Title: Bordetella pertussis BP0561 – Exported protein

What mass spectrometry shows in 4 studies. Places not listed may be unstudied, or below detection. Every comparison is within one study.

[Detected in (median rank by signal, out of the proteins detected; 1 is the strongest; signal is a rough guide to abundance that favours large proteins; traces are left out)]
cultured cells  #380 of 1500 (4 studies, 200 to 670)

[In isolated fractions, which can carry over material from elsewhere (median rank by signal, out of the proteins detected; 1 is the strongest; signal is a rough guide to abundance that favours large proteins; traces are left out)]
cultured cells, culture medium  #77 of 710 (1 study)

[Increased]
Bordetella pertussis Tohama I cultured in Steiner-Scholte medium | hfq deletion vs wild type, both in iron-replete medium | 1.7-fold (n=4)
Bordetella pertussis Tohama I cultured in Steiner-Scholte medium | hfq deletion vs wild type, both in iron-depleted medium | 1.9-fold (n=4)
TCA-precipitated culture supernatant of Bordetella pertussis Tohama I grown in Stainer-Scholte medium | JN1 rplN 5'-UTR mutant vs wild type | 1.7-fold (n=3)

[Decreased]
Bordetella pertussis Tohama I cultured in Steiner-Scholte medium | iron-depleted vs iron-replete medium, wild type | 1.9-fold (n=4)
Bordetella pertussis Tohama I cultured in Steiner-Scholte medium | iron-depleted vs iron-replete medium, hfq mutant | 1.6-fold (n=4)